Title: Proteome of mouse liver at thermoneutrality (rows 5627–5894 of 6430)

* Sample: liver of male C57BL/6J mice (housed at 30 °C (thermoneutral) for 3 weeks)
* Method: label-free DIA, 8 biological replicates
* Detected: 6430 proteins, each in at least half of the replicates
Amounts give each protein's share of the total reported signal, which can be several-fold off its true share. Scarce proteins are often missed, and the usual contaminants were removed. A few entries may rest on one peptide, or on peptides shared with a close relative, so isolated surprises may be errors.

Zinc finger protein 593 (Znf593): 2.5 ppm; Synaptopodin (Synpo): 2.5 ppm, detected in 6 of 8; Nitric oxide-associated protein 1 (Noa1): 2.5 ppm, detected in 6 of 8; SAGA-associated factor 29 (Sgf29): 2.5 ppm; InaD-like protein (Patj/Mpdz): 2.5 ppm; DnaJ homolog subfamily B member 14 (Dnajb14): 2.5 ppm; UPF0462 protein C4orf33 homolog (D3Ertd751e): 2.5 ppm, detected in 7 of 8; Band 4.1-like protein 4B (Epb41l4b): 2.5 ppm; Phospholipid scramblase 2 (Plscr2): 2.5 ppm, detected in 6 of 8; Glycoprotein-N-acetylgalactosamine 3-beta-galactosyltransferase 1 (C1galt1): 2.5 ppm, detected in 7 of 8; Rho guanine nucleotide exchange factor 16 (Arhgef16): 2.5 ppm; AP-4 complex subunit mu-1 (Ap4m1): 2.5 ppm, detected in 4 of 8; Protein transport protein Sec61 subunit alpha isoform 2 (Sec61a2): 2.5 ppm, detected in 6 of 8; ADP-ribosylation factor-like protein 5A (Arl5a): 2.5 ppm; Protein rogdi homolog (Rogdi): 2.5 ppm; Cytochrome c oxidase assembly protein COX11, mitochondrial (Cox11): 2.5 ppm, detected in 7 of 8; Microtubule-associated tumor suppressor candidate 2 homolog (Mtus2): 2.5 ppm, detected in 5 of 8; Nucleolar protein 14 (Nop14): 2.5 ppm, detected in 7 of 8; Nuclear envelope pore membrane protein POM 121 (Pom121): 2.5 ppm; Receptor-type tyrosine-protein phosphatase kappa (Ptprk): 2.4 ppm.
HEAT repeat-containing protein 5A (Heatr5a): 2.4 ppm; Small cell adhesion glycoprotein (Smagp): 2.4 ppm, detected in 7 of 8; RAS guanyl-releasing protein 2 (Rasgrp2): 2.4 ppm, detected in 7 of 8; Pre-mRNA-splicing factor ISY1 homolog (Isy1): 2.4 ppm; WD repeat-containing protein 46 (Wdr46): 2.4 ppm; Guanylate-binding protein 3 (Gbp3): 2.4 ppm; Uncharacterized protein C11orf96 homolog (Ag2): 2.4 ppm, detected in 7 of 8; Nipped-B-like protein (Nipbl): 2.4 ppm; Nuclear distribution protein nudE-like 1 (Ndel1): 2.4 ppm; Immunoglobulin kappa chain variable 9-120 (Igkv9-120): 2.4 ppm, detected in 7 of 8; Neurochondrin (Ncdn): 2.4 ppm; H-2 class I histocompatibility antigen, D-37 alpha chain (H2-T23): 2.4 ppm; Solute carrier family 12 member 9 (Slc12a9): 2.4 ppm, detected in 5 of 8; Complement C1q subcomponent subunit C (C1qc): 2.4 ppm, detected in 7 of 8; Protein JTB (Jtb): 2.4 ppm; Mitochondrial dynamics protein MID51 (Mief1): 2.4 ppm; Ras-related protein Rab-23 (Rab23): 2.4 ppm, detected in 6 of 8; Arginine/serine-rich protein PNISR (Pnisr): 2.4 ppm, detected in 7 of 8; Angiogenin (Ang): 2.4 ppm; Mitochondrial adenyl nucleotide antiporter SLC25A24 (Slc25a24): 2.4 ppm, detected in 7 of 8.
Dedicator of cytokinesis protein 5 (Dock5): 2.4 ppm; Cdc42 effector protein 2 (Cdc42ep2): 2.4 ppm, detected in 7 of 8; F-box/LRR-repeat protein 20 (Fbxl20): 2.4 ppm; Mitotic spindle assembly checkpoint protein MAD1 (Mad1l1): 2.4 ppm; Dual specificity mitogen-activated protein kinase kinase 7 (Map2k7): 2.4 ppm; 7-methylguanosine phosphate-specific 5'-nucleotidase (Nt5c3b): 2.4 ppm, detected in 5 of 8; Sorting nexin-21 (Snx21): 2.4 ppm; WD repeat-containing protein 75 (Wdr75): 2.4 ppm; ATP-dependent RNA helicase DHX8 (Dhx8): 2.4 ppm; RCC1-like G exchanging factor-like protein (Rcc1l): 2.4 ppm; Complement C2 (C2): 2.4 ppm; Ubiquitin carboxyl-terminal hydrolase 25 (Usp25): 2.4 ppm; Caveolin-2 (Cav2): 2.3 ppm; AT-rich interactive domain-containing protein 1A (Arid1a): 2.3 ppm; WD repeat and FYVE domain-containing protein 3 (Wdfy3): 2.3 ppm; Nucleolar complex protein 4 homolog (Noc4l): 2.3 ppm; GRB2-associated and regulator of MAPK protein (Garem1): 2.3 ppm; Protein CUSTOS (Custos): 2.3 ppm, detected in 7 of 8; Serine/threonine-protein kinase PAK 4 (Pak4): 2.3 ppm; Stathmin-2 (Stmn2): 2.3 ppm, detected in 4 of 8.
Complement C1q subcomponent subunit B (C1qb): 2.3 ppm, detected in 7 of 8; Protein polybromo-1 (Pbrm1): 2.3 ppm; Kinesin-like protein KIF16B (Kif16b/Kif1c/Kif13a): 2.3 ppm; Dual specificity tyrosine-phosphorylation-regulated kinase 1A (Dyrk1a): 2.3 ppm; Protein capicua homolog (Cic): 2.3 ppm, detected in 7 of 8; Pyridoxal phosphate phosphatase PHOSPHO2 (Phospho2): 2.3 ppm, detected in 6 of 8; Glycogen [starch] synthase, muscle (Gys1): 2.3 ppm; Anion exchange protein 2 (Slc4a2): 2.3 ppm, detected in 7 of 8; WD repeat-containing protein 55 (Wdr55): 2.3 ppm, detected in 6 of 8; Solute carrier family 2, facilitated glucose transporter member 1 (Slc2a1): 2.3 ppm, detected in 5 of 8; Bridging integrator 3 (Bin3): 2.3 ppm, detected in 7 of 8; Zinc finger protein 592 (Znf592): 2.3 ppm; Proton-transporting V-type ATPase complex assembly regulator TMEM9 (Tmem9): 2.3 ppm, detected in 7 of 8; Integrator complex subunit 4 (Ints4): 2.3 ppm; DNA repair protein XRCC1 (Xrcc1): 2.3 ppm; CREB-regulated transcription coactivator 2 (Crtc2): 2.3 ppm, detected in 5 of 8; Nucleoporin NUP42 (Nup42): 2.3 ppm; Kelch domain-containing protein 10 (Klhdc10): 2.3 ppm; Rho GTPase-activating protein 10 (Arhgap10): 2.3 ppm, detected in 6 of 8; Centrosomal protein of 170 kDa (Cep170): 2.3 ppm.
Adiponectin receptor protein 2 (Adipor2): 2.3 ppm; Protein CLN8 (Cln8): 2.3 ppm, detected in 6 of 8; Tyrosine-protein phosphatase non-receptor type 3 (Ptpn3): 2.2 ppm, detected in 7 of 8; Dynactin subunit 5 (Dctn5): 2.2 ppm; Protein DENND6A (Dennd6a): 2.2 ppm, detected in 7 of 8; Transmembrane O-methyltransferase homolog (Tomt): 2.2 ppm; Tumor protein p63-regulated gene 1-like protein (Tprg1l): 2.2 ppm, detected in 7 of 8; Tyrosine-protein kinase Mer (Mertk): 2.2 ppm; Rho guanine nucleotide exchange factor 40 (Arhgef40): 2.2 ppm, detected in 5 of 8; Natural resistance-associated macrophage protein 2 (Slc11a2): 2.2 ppm; Integrator complex subunit 9 (Ints9): 2.2 ppm; Probable phospholipid-transporting ATPase IIB (Atp9b): 2.2 ppm; Protein Smaug homolog 2 (Samd4b): 2.2 ppm, detected in 4 of 8; Syndetin (Vps50): 2.2 ppm; DNA helicase B (Helb): 2.2 ppm, detected in 7 of 8; Sodium-coupled neutral amino acid transporter 7 (Slc38a7): 2.2 ppm; Annexin A13 (Anxa13): 2.2 ppm; tRNA wybutosine-synthesizing protein 5 (Tyw5): 2.2 ppm; D-aspartate oxidase (Ddo): 2.2 ppm, detected in 6 of 8; P2R1A-PPP2R2A-interacting phosphatase regulator 1 (Pabir1): 2.2 ppm, detected in 4 of 8.
RING finger protein 141 (Rnf141): 2.2 ppm, detected in 7 of 8; Neurobeachin-like protein 2 (Nbeal2): 2.2 ppm; tRNA (adenine(58)-N(1))-methyltransferase non-catalytic subunit TRM6 (Trmt6): 2.2 ppm, detected in 7 of 8; Thioredoxin domain-containing protein 11 (Txndc11): 2.2 ppm, detected in 6 of 8; GPALPP motifs-containing protein 1 (Gpalpp1): 2.2 ppm; Sodium/hydrogen exchanger 1 (Slc9a1): 2.2 ppm; Coiled-coil domain-containing protein 86 (Ccdc86): 2.2 ppm; Egl nine homolog 1 (Egln1): 2.2 ppm; E3 ubiquitin-protein ligase Praja-2 (Pja2): 2.2 ppm; Ribonuclease H2 subunit B (Rnaseh2b): 2.2 ppm; SH2 domain-containing adapter protein B (Shb): 2.2 ppm; Vam6/Vps39-like protein (Vps39): 2.2 ppm; DNA-directed RNA polymerase II subunit GRINL1A (Polr2m): 2.2 ppm; G protein-coupled receptor kinase 6 (Grk6): 2.2 ppm, detected in 7 of 8; Neogenin (Neo1): 2.2 ppm; Uridine diphosphate glucose pyrophosphatase NUDT22 (Nudt22): 2.2 ppm; Oxysterol-binding protein-related protein 10 (Osbpl10): 2.2 ppm, detected in 7 of 8; Decapping and exoribonuclease protein (Dxo): 2.2 ppm, detected in 7 of 8; TBC domain-containing protein kinase-like protein (Tbck): 2.2 ppm, detected in 6 of 8; Ribosomal RNA-processing protein 7 homolog A (Rrp7a): 2.1 ppm.
Small VCP/p97-interacting protein (Svip): 2.1 ppm, detected in 6 of 8; Protein N-terminal glutamine amidohydrolase (Ntaq1): 2.1 ppm, detected in 7 of 8; Nucleolar pre-ribosomal-associated protein 1 (Urb1): 2.1 ppm; Dixin (Dixdc1): 2.1 ppm, detected in 7 of 8; TRAF-interacting protein with FHA domain-containing protein A (Tifa): 2.1 ppm; Disco-interacting protein 2 homolog B (Dip2b): 2.1 ppm, detected in 7 of 8; Sialoadhesin (Siglec1): 2.1 ppm; Ubiquinol-cytochrome c reductase complex assembly factor 5 (Uqcc5): 2.1 ppm; Arf-GAP with SH3 domain, ANK repeat and PH domain-containing protein 2 (Asap2/Asap1): 2.1 ppm; GTPase IMAP family member GIMD1 (Gimd1): 2.1 ppm, detected in 7 of 8; Paralemmin-1 (Palm): 2.1 ppm, detected in 7 of 8; Bromodomain-containing protein 2 (Brd2): 2.1 ppm; DnaJ homolog subfamily C member 15 (Dnajc15): 2.1 ppm, detected in 7 of 8; ATP-dependent RNA helicase DDX54 (Ddx54): 2.1 ppm, detected in 7 of 8; Nuclear speckle splicing regulatory protein 1 (Nsrp1): 2.1 ppm; E3 ubiquitin-protein ligase RNF170 (Rnf170): 2.1 ppm, detected in 7 of 8; Protein MANBAL (Manbal): 2.1 ppm; OTU domain-containing protein 7B (Otud7b): 2.1 ppm; CLIP-associating protein 1 (Clasp1): 2.1 ppm; ELL-associated factor 1 (Eaf1): 2.1 ppm.
Glutaredoxin-like protein C5orf63 homolog (Q9CWB7): 2.1 ppm; mRNA-capping enzyme (Rngtt): 2.1 ppm, detected in 7 of 8; Ankyrin repeat and MYND domain-containing protein 2 (Ankmy2): 2.1 ppm; Semaphorin-4B (Sema4b): 2.1 ppm, detected in 7 of 8; E3 ubiquitin-protein ligase UBR5 (Ubr5): 2.1 ppm; tRNA-specific adenosine deaminase 1 (Adat1): 2.1 ppm; NF-kappa-B-activating protein (Nkap): 2.1 ppm, detected in 6 of 8; Peptidyl-prolyl cis-trans isomerase C (Ppic): 2.1 ppm, detected in 5 of 8; Adenylate cyclase type 9 (Adcy9): 2.1 ppm; Proteoglycan 4 (Prg4): 2.1 ppm, detected in 7 of 8; Pre-mRNA-splicing factor SLU7 (Slu7): 2.1 ppm; FERM domain-containing protein 8 (Frmd8): 2 ppm; Double-strand break repair protein MRE11 (Mre11): 2 ppm; Cyclin-dependent kinase 7 (Cdk7): 2 ppm; Glutaredoxin-2, mitochondrial (Glrx2): 2 ppm; Putative ribosome-binding factor A, mitochondrial (Rbfa): 2 ppm, detected in 7 of 8; Lymphocyte cytosolic protein 2 (Lcp2): 2 ppm; Vacuolar protein sorting-associated protein 8 homolog (Vps8): 2 ppm, detected in 6 of 8; tRNA (guanine(10)-N(2))-methyltransferase TRMT11 (Trmt11): 2 ppm, detected in 4 of 8; Multiple myeloma tumor-associated protein 2 homolog (Mmtag2): 2 ppm.
UPF0461 protein C5orf24 homolog (Q80X32): 2 ppm; FYN-binding protein 1 (Fyb1): 2 ppm; Kelch-like ECH-associated protein 1 (Keap1): 2 ppm, detected in 7 of 8; Alpha-defensin 20 (Defa20): 2 ppm; Zinc finger protein 318 (Znf318): 2 ppm; Matrix-remodeling-associated protein 7 (Mxra7): 2 ppm; Myotubularin-related protein 9 (Mtmr9): 2 ppm; Probable ATP-dependent RNA helicase DDX41 (Ddx41): 2 ppm; D-3-phosphoglycerate dehydrogenase (Phgdh): 2 ppm; Histone-lysine N-methyltransferase SMYD3 (Smyd3): 2 ppm; DIS3-like exonuclease 1 (Dis3l): 2 ppm; Mediator of RNA polymerase II transcription subunit 25 (Med25): 2 ppm, detected in 5 of 8; Phosphatidylinositol 4-phosphate 5-kinase type-1 gamma (Pip5k1c): 2 ppm, detected in 7 of 8; Replication factor C subunit 3 (Rfc3): 2 ppm; Very long chain fatty acid elongase 6 (Elovl6): 2 ppm, detected in 7 of 8; Short coiled-coil protein (Scoc): 2 ppm, detected in 4 of 8; DNA repair protein complementing XP-C cells homolog (Xpc): 2 ppm; Zinc finger protein 512 (Znf512): 2 ppm; Ashwin (Q922M7): 2 ppm; Protein strawberry notch homolog 1 (Sbno1): 2 ppm.
Merlin (Nf2): 2 ppm; N-alpha-acetyltransferase 40 (Naa40): 2 ppm, detected in 5 of 8; Tumor protein p53-inducible protein 11 (Trp53i11): 2 ppm; Amine oxidase [copper-containing] 3 (Aoc3): 2 ppm, detected in 6 of 8; Transmembrane protein 223 (Tmem223): 2 ppm; Serpin B8 (Serpinb8): 2 ppm, detected in 7 of 8; Biogenesis of lysosome-related organelles complex 1 subunit 6 (Bloc1s6): 2 ppm, detected in 7 of 8; DnaJ homolog subfamily C member 10 (Dnajc10): 2 ppm; Diphthine methyltransferase (Dph7): 2 ppm; Beta-1,4-galactosyltransferase 7 (B4galt7): 2 ppm; CD180 antigen (Cd180): 1.9 ppm; DNA polymerase delta subunit 2 (Pold2): 1.9 ppm, detected in 6 of 8; WD repeat-containing protein 74 (Wdr74): 1.9 ppm, detected in 6 of 8; TLE family member 5 (Tle5): 1.9 ppm; G-protein coupled receptor family C group 5 member C (Gprc5c): 1.9 ppm; Nuclear transcription factor Y subunit beta (Nfyb): 1.9 ppm, detected in 6 of 8; Anoctamin-6 (Ano6): 1.9 ppm; Cyclin-dependent kinase 18 (Cdk18): 1.9 ppm; WW domain-containing oxidoreductase (Wwox): 1.9 ppm; Calcium and integrin-binding protein 1 (Cib1): 1.9 ppm.
Vasoactive intestinal polypeptide receptor 1 (Vipr1): 1.9 ppm; Mediator of RNA polymerase II transcription subunit 9 (Med9): 1.9 ppm; Multimerin-1 (Mmrn1): 1.9 ppm; Glomulin (Glmn): 1.9 ppm, detected in 6 of 8; ABI gene family member 3 (Abi3): 1.9 ppm, detected in 7 of 8; Immunity-related GTPase family M protein 2 (Irgm2): 1.9 ppm, detected in 7 of 8; Branched-chain-amino-acid aminotransferase, mitochondrial (Bcat2): 1.9 ppm; Ufm1-specific protease 1 (Ufsp1): 1.9 ppm, detected in 7 of 8; Ubiquitin carboxyl-terminal hydrolase 3 (Usp3): 1.9 ppm; Ankyrin repeat domain-containing protein SOWAHC (Sowahc): 1.9 ppm; Patatin-like phospholipase domain-containing protein 7 (Pnpla7): 1.9 ppm; Beta-1,3-galactosyltransferase 6 (B3galt6): 1.9 ppm; Mediator of RNA polymerase II transcription subunit 22 (Med22): 1.9 ppm, detected in 7 of 8; Peptidyl-prolyl cis-trans isomerase FKBP7 (Fkbp7): 1.9 ppm; Alkaline phosphatase, tissue-nonspecific isozyme (Alpl): 1.9 ppm; ATP synthase subunit C lysine N-methyltransferase (Atpsckmt): 1.9 ppm, detected in 7 of 8; Phosphatidylinositol 3,4,5-trisphosphate 5-phosphatase 1 (Inpp5d): 1.9 ppm, detected in 7 of 8; Phosphatidylinositol 4,5-bisphosphate 3-kinase catalytic subunit beta isoform (Pik3cb): 1.9 ppm; Dedicator of cytokinesis protein 4 (Dock4): 1.9 ppm; tRNA (guanine(27)-N(2))-dimethyltransferase (Trmt1l): 1.8 ppm, detected in 7 of 8.
Metallo-beta-lactamase domain-containing protein 1 (Mblac1): 1.8 ppm; Phostensin (Ppp1r18): 1.8 ppm; Telomerase-binding protein EST1A (Smg6): 1.8 ppm, detected in 7 of 8; Protein arginine N-methyltransferase 3 (Prmt3): 1.8 ppm; Rho family-interacting cell polarization regulator 1 (Ripor1): 1.8 ppm; 2-(3-amino-3-carboxypropyl)histidine synthase subunit 1 (Dph1): 1.8 ppm, detected in 4 of 8; Nesprin-2 (Syne2): 1.8 ppm; General transcription factor IIH subunit 2 (Gtf2h2): 1.8 ppm, detected in 6 of 8; Translocon-associated protein subunit beta (Ssr2): 1.8 ppm, detected in 5 of 8; Sodium- and chloride-dependent glycine transporter 1 (Slc6a9): 1.8 ppm; Regulation of nuclear pre-mRNA domain-containing protein 2 (Rprd2): 1.8 ppm; E3 ubiquitin-protein ligase LRSAM1 (Lrsam1): 1.8 ppm, detected in 6 of 8; Protocadherin-15 (Pcdh15): 1.8 ppm; Beta-galactosidase-1-like protein (Glb1l): 1.8 ppm, detected in 7 of 8; FYVE, RhoGEF and PH domain-containing protein 6 (Fgd6): 1.8 ppm, detected in 7 of 8; Transcription factor GATA-4 (Gata4): 1.8 ppm; Uncharacterized protein KIAA2013 (Kiaa2013): 1.8 ppm; Distal membrane-arm assembly complex protein 2 (Dmac2): 1.8 ppm; Dedicator of cytokinesis protein 6 (Dock6): 1.8 ppm; Spatacsin (Spg11): 1.8 ppm, detected in 7 of 8.
Transcriptional repressor NF-X1 (Nfx1): 1.8 ppm, detected in 7 of 8; WD repeat-containing protein 3 (Wdr3): 1.8 ppm, detected in 7 of 8; Transmembrane emp24 domain-containing protein 3 (Tmed3): 1.8 ppm; Target of rapamycin complex 2 subunit MAPKAP1 (Mapkap1): 1.8 ppm, detected in 7 of 8; tRNA (32-2'-O)-methyltransferase regulator THADA (Thada): 1.8 ppm, detected in 6 of 8; AN1-type zinc finger protein 3 (Zfand3): 1.8 ppm; Transmembrane 7 superfamily member 3 (Tm7sf3): 1.8 ppm; Golgi-associated plant pathogenesis-related protein 1 (Glipr2): 1.8 ppm; FERRY endosomal RAB5 effector complex subunit 3 (Ferry3): 1.8 ppm; Retinoic acid early-inducible protein 1-delta (Raet1d): 1.8 ppm; Integral membrane protein GPR180 (Gpr180): 1.8 ppm, detected in 7 of 8; Ankyrin repeat and SAM domain-containing protein 4B (Anks4b): 1.8 ppm, detected in 7 of 8; Ataxin-1 (Atxn1): 1.8 ppm; Ig kappa chain V-III region CBPC 101 (P01664): 1.8 ppm, detected in 4 of 8; Protein FAM13A (Fam13a): 1.8 ppm, detected in 6 of 8; Protein virilizer homolog (Virma): 1.8 ppm; Upstream stimulatory factor 2 (Usf2): 1.8 ppm; Ecto-ADP-ribosyltransferase 4 (Art4): 1.8 ppm, detected in 7 of 8; H-2 class I histocompatibility antigen, Q7 alpha chain (H2-Q7/H2-Q9): 1.7 ppm, detected in 7 of 8; Zinc finger protein 22 (Znf22): 1.7 ppm, detected in 7 of 8.
Protein arginine N-methyltransferase 9 (Prmt9): 1.7 ppm; tRNA-splicing endonuclease subunit Sen54 (Tsen54): 1.7 ppm, detected in 7 of 8; Serine/threonine-protein kinase LMTK2 (Lmtk2): 1.7 ppm, detected in 7 of 8; Uncharacterized protein C17orf78 homolog (Gm11437): 1.7 ppm, detected in 7 of 8; Echinoderm microtubule-associated protein-like 1 (Eml1): 1.7 ppm, detected in 6 of 8; Integrator complex subunit 14 (Ints14): 1.7 ppm; STE20-related kinase adapter protein beta (Stradb): 1.7 ppm; Sterol regulatory element-binding protein 1 (Srebf1): 1.7 ppm, detected in 7 of 8.